**cafA (Cytoplasmic axial filament protein), Pseudomonas aeruginosa**

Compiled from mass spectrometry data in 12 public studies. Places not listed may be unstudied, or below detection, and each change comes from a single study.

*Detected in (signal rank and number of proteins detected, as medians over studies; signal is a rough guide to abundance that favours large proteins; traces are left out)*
cultured cells (Pseudomonas aeruginosa with Pseudomonas phage WCHPA-P1); rank 450 of 3400 (1 study)
cultured cells (Pseudomonas aeruginosa with Pseudomonas phage phiKZ); rank 1300 of 3000 (2 studies, 1000 to 1500)
cultured cells; rank 1400 of 3100 (10 studies, middle half 1000 to 1500)

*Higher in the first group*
Pseudomonas aeruginosa clinical isolate LESB58 grown in cation-adjusted Mueller-Hinton broth | hydrogen peroxide (2 h) vs untreated 2 h control | 1.6× (n=4)

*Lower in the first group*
Pseudomonas aeruginosa UCBPP-PA14 cells in MOPS minimal medium | nutrient-replete growth vs 48 h nitrogen starvation | 2.3× (n=4)